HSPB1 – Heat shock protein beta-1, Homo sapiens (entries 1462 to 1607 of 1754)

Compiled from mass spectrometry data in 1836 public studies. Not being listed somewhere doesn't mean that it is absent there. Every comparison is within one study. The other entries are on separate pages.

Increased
- H2O2 (60 min) vs untreated — chromatin fraction of human U2OS cells — 2x (n=4)
- reconditioning with whole blood vs decellularized — tissue-engineered human veins — 4.6x (n=15)
- TA shRNA knockdown vs no knockdown, both with doxycycline for 9 days — human WaGa Merkel cell carcinoma cells — 2.3x (n=3)
- TA shRNA knockdown vs wild type (10 days) — human WaGa Merkel cell carcinoma cells — 1.9x (n=3)
- etoposide-resistant WERI-ETOR vs parental WERI-RB1 — human WERI-RB1 retinoblastoma cells — 2.8x (n=5)
- GRASP55 knockout vs wild type — secreted proteins in culture medium of human WI-26 fibroblasts — 3.4x (n=4)

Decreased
- 22Rv1 prostate cancer cells vs benign RWPE-1 cells, both in MEM — human 22Rv1 prostate cancer cells vs human RWPE-1 benign prostate epithelial cells — 4x (n=3)
- riboflavin-deficient vs 1 µM riboflavin medium, 144 h — human A375 melanoma cells — 2.3x (n=5)
- CR-1-31-B (10 nM, 36 h) vs DMSO — BRAF-inhibitor-resistant human A375R melanoma cells selected with PLX4032 — 1.6x (n=4)
- Crohn's disease affected area vs control — ascending colon biopsies from pediatric patients — 1.5x (n=32)
- SARS-CoV-2 infection vs mock — primary human brain astrocytes cultured from healthy cortical tissue — 2x (n=3)
- HIV-1 and SARS-CoV-2 co-infection vs mock — primary human brain astrocytes cultured from healthy cortical tissue — 2.6x (n=3)
- 3D culture vs 2D culture — human C3A hepatocellular carcinoma cells — 2.2x (n=3)
- ERRα shRNA knockdown vs control shRNA — human Caki-1 clear cell renal carcinoma cells — 1.8x (n=3)
- complicated lesion vs atheromatous plaque — human carotid artery tissue — quantified only in Atheroma (n=5)
- interferon gamma (600 ng/ml, 48 h) vs DMSO vehicle control — colorectal cancer patient-derived organoid cells expanded in culture — 1.8x (n=3)
- colorectal adenocarcinoma vs matched benign colonic mucosa — colorectal adenocarcinoma tissue of colorectal cancer patients vs colonic mucosa of colorectal cancer patients — 1.7x (n=15)
- wild-type anastellin (30 µM, 24 h) vs untreated — conditioned basal media from primary human coronary artery smooth muscle cells — 3.2x (n=3)
- L37AY40A mutant anastellin (30 µM, 24 h) vs untreated — conditioned basal media from primary human coronary artery smooth muscle cells — 2x (n=3)
- STM METTL3 inhibitor vs DMSO — cultured human cells — 1.3x (n=4)
- 14 days of differentiation (PBS) vs undifferentiated — human neural stem cells differentiated in culture for 14 days vs human neural stem cells in culture — 3.1x (n=3)
- 30 days of differentiation vs undifferentiated stem cells — human neocortex-derived neuroepithelial stem cell cultures — 4.2x (n=3)
- 60 days of differentiation vs undifferentiated stem cells — human neocortex-derived neuroepithelial stem cell cultures — 8.3x (n=3)
- 90 days of differentiation vs undifferentiated stem cells — human neocortex-derived neuroepithelial stem cell cultures — 12x (n=3)
- 120 days of differentiation vs undifferentiated stem cells — human neocortex-derived neuroepithelial stem cell cultures — 3.3x (n=2)
- UVA irradiation (7 days) vs unirradiated — primary normal human epidermal keratinocytes (NHEK) expanded in culture — 2.1x (n=3)
- active eosinophilic esophagitis vs controls without active disease — esophageal biopsies from people — 1.6x (n=15)
- Barrett's esophagus vs normal esophagus — esophageal biopsies from humans — 6.7x (n=5)
- invasive carcinoma vs FOXJ1-negative epithelium — laser-microdissected epithelial cells from human fallopian tube lesions and high-grade serous carcinoma — 1.9x (n=6)
- 5 µM FRB44 vs untreated — patient-derived GNS166 glioma stem cells cultured as adherent neural stem cell cultures — 1.5x (n=4)
- 5 µM FRB56 vs untreated — patient-derived GNS166 glioma stem cells cultured as adherent neural stem cell cultures — 1.7x (n=4)
- ADAM12S overexpression vs ZsGreen control — human H1688 small cell lung cancer cells stably expressing ZsGreen — 2.5x (n=3)
- E326K GCase overexpression vs empty vector — human Flp-In T-REx HEK293 cells inducibly expressing V5-FLAG-tagged GCase or empty vector — 7.1x (n=2)
- L444P GCase overexpression vs empty vector — human Flp-In T-REx HEK293 cells inducibly expressing V5-FLAG-tagged GCase or empty vector — 5.3x (n=2)
- HA-tagged Orf9b expression vs mock, in wild-type cells — human HEK293 cells grown on galactose medium — quantified only in WT mock (n=4)
- BI03058451 (1 µM, 24 h) vs DMSO — human HEK293 cells — 1.5x (n=3)
- cycloheximide (100 µg/ml, 24 h) vs DMSO — human HEK293 cells — 1.5x (n=3)
- NDUFS2 knockout vs wild type — human HEK293T cells — 6.4x (n=3)
- 14 days on 2D polystyrene vs day 0 — CD34-positive hematopoietic stem cells from mobilized peripheral blood of healthy donors, expanded in vitro — 1.8x (n=4)
- PNPLA3-I148M vs wild-type PNPLA3 — human Hep3B hepatoma cells with endogenous PNPLA3 (HiBiT-tagged) — 1.3x (n=8)
- 10 µM tebufenpyrad vs DMSO control, 24 h — differentiated human HepaRG liver cells — 1.5x (n=3)
- serum-free substitute vs fetal bovine serum at seeding, 1 week culture — 3D spheroids of primary human hepatocytes — 2.3x (n=4)
- serum-free substitute vs fetal bovine serum at seeding, 2 weeks culture — 3D spheroids of primary human hepatocytes — 1.9x (n=4)
- diclofenac vs DMSO vehicle — human HepG2 hepatoma cells — 1.5x (n=3)
- HCMV infection (72 h) vs mock, in wild-type cells — human HFF-1 foreskin fibroblasts — 2.4x (n=4)
- HCMV infection (72 h) vs mock, in ZAP knockout cells — human HFF-1 foreskin fibroblasts — 1.7x (n=4)
- day 2 vs day 0 of neuronal differentiation — H9 human embryonic stem cells differentiating into induced neurons by NGN2 induction — 1.7x (n=2)
- day 4 vs day 0 of neuronal differentiation — H9 human embryonic stem cells differentiating into induced neurons by NGN2 induction — 3.6x (n=2)
- day 6 vs day 0 of neuronal differentiation — H9 human embryonic stem cells differentiating into induced neurons by NGN2 induction — 4.1x (n=2)
- day 8 vs day 0 of neuronal differentiation — H9 human embryonic stem cells differentiating into induced neurons by NGN2 induction — 2.6x (n=2); this study has 2 more such comparisons
- 9 days of differentiation vs undifferentiated iPSCs — human iPSC-derived NGN2-induced glial-free excitatory neurons (igNeurons) differentiated from iPSCs — 12x (n=3)
- day 40 neurons vs undifferentiated iPSCs — human iPSC-derived NGN2-induced glial-free excitatory neurons (igNeurons) differentiated from iPSCs — 4.5x (n=3)
- day 7 of neuronal induction vs undifferentiated iPSCs — human iPSC-derived cells carrying doxycycline-inducible NGN2, cultured feeder-free — 2.3x (n=3)
- day 14 of neuronal induction vs undifferentiated iPSCs — human iPSC-derived cells carrying doxycycline-inducible NGN2, cultured feeder-free — 3x (n=3)
- iPSC 201B7 vs parental dermal fibroblasts — human induced pluripotent stem cells 201B7 vs human dermal fibroblasts HDF1388 in culture — 5.4x (n=3)
- aneurysm tissue without thrombus vs control aorta — infrarenal abdominal aorta tissue from human adults — 6.8x (n=5)
- day 3 of neuronal differentiation vs undifferentiated iPSCs — human KOLF2.1J iPSCs differentiated into neurons in culture — 3.3x (n=5)
- day 7 of neuronal differentiation vs undifferentiated iPSCs — human KOLF2.1J iPSCs differentiated into neurons in culture — 6.5x (n=5)
- day 10 of neuronal differentiation vs undifferentiated iPSCs — human KOLF2.1J iPSCs differentiated into neurons in culture — 18x (n=5)
- day 14 of neuronal differentiation vs undifferentiated iPSCs — human KOLF2.1J iPSCs differentiated into neurons in culture — 18x (n=5); this study has 2 more such comparisons
- day 11 of differentiation vs day 0 iPSCs — human Ff-I01 iPSCs differentiated into hepatocyte-like cells in 2D culture — 4x (n=3)
- day 13 of differentiation vs day 0 iPSCs — human Ff-I01 iPSCs differentiated into hepatocyte-like cells in 2D culture — 6.7x (n=3)
- day 17 of differentiation vs day 0 iPSCs — human Ff-I01 iPSCs differentiated into hepatocyte-like cells in 2D culture — 1.8x (n=2)
- CTL019 CAR-T cells (3 days) vs no CAR-T cells, non-targeting control — human JeKo-1 mantle cell lymphoma cells with CRISPR activation — 1.6x (n=3)
- chronic BRAF-inhibitor resistant vs parental, both DMSO-treated — human K029A melanoma cells — 2.5x (n=3)
- PMA vs untreated, in SNORD127-inactivated cells — human K562 cells with SNORD127 gene inactivated — 1.5x (n=3)
- heat shock (2 h recovery) vs mock shock — NP-40-soluble proteins of human K562 cells — 1.4x (n=3)
- heat shock (3 h recovery) vs mock shock — NP-40-soluble proteins of human K562 cells — 1.4x (n=3)
- imatinib-resistant ImR vs parental K562, both drug-free — human K562 chronic myeloid leukemia cells and their imatinib-resistant derivative ImR — 1.4x (n=4)
- hypoxia (1% O2, 48 h) vs normoxia at day 20 — iPSC-derived kidney organoids at day 20 of differentiation — 1.6x (n=4)
- severe alcohol-related hepatitis vs healthy liver — RIPA-insoluble protein fraction of human liver tissue — 1.6x (n=11)
- LNCaP prostate cancer cells vs benign RWPE-1 cells, both in MEM — human LNCaP prostate cancer cells vs human RWPE-1 benign prostate epithelial cells — 8.4x (n=3)
- fibrotic uninvolved airways vs non-fibrotic control airways — airway cells laser-microdissected from human lung tissue sections — 2.6x (n=6)
- fibrotic honeycomb airways vs non-fibrotic control airways — airway cells laser-microdissected from human lung tissue sections — 3.5x (n=6)
- large cell neuroendocrine carcinoma vs adenocarcinoma — early-stage non-small cell lung cancer tumours — 1.5x (n=10)
- stimulation (anti-CD3/CD28, IL-12, IL-18, 18 h) vs IL-2 only — IL-2 expanded human MAIT cells isolated from blood and cultured — 2x (n=4)
- human plasma-like medium vs conventional DMEM, both in 2D culture — human MCF-7 breast cancer cells — 1.5x (n=4)
- long-term estrogen-deprived (LTED) vs parental, both serum-starved and unstimulated — human MCF7 breast cancer cells — 1.6x (n=3)
- Melbourne Medium vs conventional DMEM, both in 2D culture — human MDA-MB-231 breast cancer cells — 1.7x (n=4)
- TR-57 (150 nM, 48 h) vs DMSO vehicle — human MDA-MB-231 triple-negative breast cancer cells — 1.7x (n=11)
- YKL-06-102 (24 h) vs DMSO — human MM.1S multiple myeloma cells — 1.3x (n=2)
- dexamethasone plus spironolactone 10 µM vs solvent control — human MM1.S multiple myeloma cells — 1.5x (n=4)
- wild-type COX4I1 cDNA vs empty vector — mitochondria isolated from COX4I1-knockout human MOLM-13 leukemia cells — 1.5x (n=3)
- 10 nM crenolanib plus 50 nM HPI-1 vs DMSO control — extracellular vesicles secreted by human MOLM-14 acute myeloid leukemia cells — 1.6x (n=3)
- differentiation time point 10 vs time point 1 — human iPSC-derived patterned motor neurons — 3.3x (n=2)
- SKAP2 knockout vs wild type — human NB4 promyelocytic leukemia cells differentiated with ATRA for 7 days — 2.7x (n=3)
- IFN-γ (48 h) vs no IFN-γ, both with PTP4A1 siRNA — human NCI-H1944 lung adenocarcinoma cells — 1.6x (n=3)
- neural progenitor cells vs pluripotent stem cells — neural progenitor cells differentiated from human induced pluripotent stem cells vs human induced pluripotent stem cells — 5x (n=6)
- day 21 neural stem cells vs day 0 iPSCs — 3D neural stem cell spheroids derived from human SBAD2 iPSCs by neural induction vs human SBAD2 induced pluripotent stem cells — 2x (n=5)
- HPV8-E7 wild type vs empty vector — culture supernatant of human N/TERT keratinocytes grown on fibronectin — 1.8x (n=6)
- PC3 prostate cancer cells vs benign RWPE-1 cells, both in MEM — human PC3 prostate cancer cells vs human RWPE-1 benign prostate epithelial cells — 9.7x (n=3)
- signet ring carcinoma cells vs non-cancerous epithelial cells — laser-microdissected cells from formalin-fixed prostate tissue of a patient with signet ring cell carcinoma — 4.2x (n=3)
- doxycycline-induced EWSR1-FLI1 knockdown vs untreated — human RD-ES Ewing sarcoma cells with doxycycline-inducible EWSR1-FLI1 shRNA — 1.9x (n=3)
- 0.22 um filtration vs non-processed — stimulated whole saliva pooled from healthy adult volunteers — 28x (n=3)
- 0.45 um filtration vs non-processed — stimulated whole saliva pooled from healthy adult volunteers — 28x (n=3)
- pasteurization (65 C, 30 min) vs non-processed — stimulated whole saliva pooled from healthy adult volunteers — 50x (n=3)
- rosiglitazone vs DMSO (4 days) — in vitro differentiated human SGBS adipocytes — 1.7x (n=4)
- rosiglitazone vs DMSO (8 days) — in vitro differentiated human SGBS adipocytes — 1.5x (n=3)
- differentiated vs undifferentiated, wild type — human SH-SY5Y neuroblastoma cells — 2.4x (n=3)
- 2 days after wounding vs 1 day after wounding — full-thickness skin biopsies from leg wounds of healthy older adults — 1.9x (n=14)
- 7 days after wounding vs 1 day after wounding — full-thickness skin biopsies from leg wounds of healthy older adults — 2.1x (n=14)
- KSR1 knockout vs parental — human SK-MEL-239 BRAF V600E melanoma cells — 1.7x (n=3)
- periprosthetic joint infection vs non-infectious arthroplasty failure — sonicate fluid from arthroplasty components removed at revision surgery from people — 3.8x (n=24)
- 1 day vs 0 min of differentiation — human pluripotent stem cells differentiating into cerebral organoids — 1.6x (n=4)
- 4 days vs 0 min of differentiation — human pluripotent stem cells differentiating into cerebral organoids — 2.8x (n=4)
- 8 days vs 0 min of differentiation — human pluripotent stem cells differentiating into cerebral organoids — 1.7x (n=4)
- FB23-2 (8 µM, 24 h) vs DMSO — patient-derived SU-DIPGXIII diffuse midline glioma cells — 1.7x (n=3)
- gemcitabine-resistant derivative vs parental line — human T24 bladder cancer cells — 47x (n=3)
- Sjögren's syndrome dry eye vs healthy subjects — tear fluid collected on Schirmer strips from human adults — 2.6x (n=6)
- PMA (24 h) vs untreated — human wild-type THP-1 cells — 1.5x (n=4)
- TNF plus cycloheximide (24 h) vs before treatment — culture supernatant of human THP-1 cells — 1.6x (n=4)
- PMA-differentiated M0 macrophages vs undifferentiated THP-1 monocytes — PMA-differentiated human THP-1 macrophages vs human THP-1 cells — 1.6x (n=3)
- 2% DMSO vs N2B27 medium without DMSO — human naive pluripotent stem cells differentiated in 2D culture toward trophectoderm — 1.8x
- miR-141 overexpression vs scrambled control — human WPMY-1 prostate stromal cells — 1.5x (n=3)

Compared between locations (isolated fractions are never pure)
- embryonal carcinoma cells vs foreskin fibroblasts — Homo sapiens — 2.7x lower (n=3)
- adipocyte-fraction EVs vs stromal vascular fraction EVs — Homo sapiens extracellular vesicles — 4.6x lower (n=11)
- primary adipocytes vs stromal vascular fraction — Homo sapiens — 1.5x higher (n=7)
- anion exchange late peak vs protein extract — guanidine-HCl extracts of thoracic aortic aneurysm tissue from patients — 1.6x higher (n=4)
- EV-rich SEC fraction vs bulk protein SEC fraction — Homo sapiens ascites — 4.5x higher (n=12)
- density fraction 4 (endo-lysosomal-enriched EVs) vs fraction 1 (plasma membrane-enriched EVs) — extracellular vesicles isolated by density gradient from postmortem brain tissue of individuals with Alzheimer's disease — 4.8x higher (n=8)
- density fraction 8 vs fraction 1 — extracellular vesicles isolated by density gradient from postmortem brain tissue of individuals with Alzheimer's disease — 3.3x higher (n=5)
- immune-enriched vs tumor-enriched cellular neighborhood — archival FFPE triple-negative breast cancer tissue, laser-microdissected cellular neighborhoods — 1.8x higher (n=4)
- artery vs adjacent parenchyma, non-demented control — Homo sapiens — 6.2x higher (n=4)
- isolated cerebral vessels vs bulk cortical tissue — cortical brain tissue of healthy adult humans — 7.9x higher (n=4)
- cortical plate vs ventricular zone — microdissected layers of human developing neocortex — 8.8x lower (n=4, technical repeats)
- dorsal subventricular zone vs cerebral cortex — formalin-fixed paraffin-embedded mid-gestation human fetal brain tissue (14-16 gestational weeks) — 4.8x higher (n=6)
- embryonic stem cells vs foreskin fibroblasts — Homo sapiens — 7.6x lower (n=3)
- fibroblasts vs embryonic stem cells — Homo sapiens — 3x higher (n=3)
- fibroblasts vs iPSCs — Homo sapiens — 15x higher (n=3)
- foreskin fibroblasts vs H9 embryonic stem cells — Homo sapiens — 4.5x higher (n=3)
- foreskin fibroblasts vs HS980 embryonic stem cells — Homo sapiens — 3.7x higher (n=3)
- nuclear vs cytoplasmic fraction, mock-infected — Homo sapiens foreskin fibroblasts — 9.8x lower (n=3)
- tumor cell regions vs cancer-associated fibroblast regions — Homo sapiens — 2.2x lower (n=3)
- HBMEC/ciB vs hCMEC/D3 plasma membrane — Homo sapiens plasma membrane — 7.1x higher (n=3)
- HepG2 cells vs PH5CH hepatocytes — Homo sapiens — 8.8x lower (n=3)
- HLE cells vs PH5CH hepatocytes — Homo sapiens — 9x lower (n=3)
- HT-29 cells vs iPSCs — Homo sapiens — 1.5x higher (n=3)
- Huh-7 Lunet hepatoma cells vs HEK293 cells — Homo sapiens — 15x higher (n=4)
- HUVECs vs iPSCs — Homo sapiens — 65x higher (n=3)
- hiPS cells vs HEK293 cells, both carrying inducible KRAB-dCas9 — Homo sapiens — 3x higher (n=3)
- KURAMOCHI vs OVSAHO cells — Homo sapiens — 2.1x lower (n=6)
- KURAMOCHI vs CAOV3 cells — Homo sapiens — 1.8x lower (n=6)
- CD44-negative GLAST-negative oligodendrocyte-like cells vs CD44-positive GLAST-positive astrocyte-like cells — sorted cells of the IDH1-mutant astrocytoma-derived line LGG275 after growth factor withdrawal — 4x lower (n=3)
- blood vessels vs alveoli — laser-microdissected formalin-fixed paraffin-embedded lung sections from people with idiopathic pulmonary fibrosis — 6.6x higher (n=3)
- MCF-7 vs HEK293 cells — Homo sapiens — 190x higher (n=3)
- MDA-MB-231 exosomes vs MCF7 exosomes — Homo sapiens extracellular vesicles — 8.7x lower (n=4)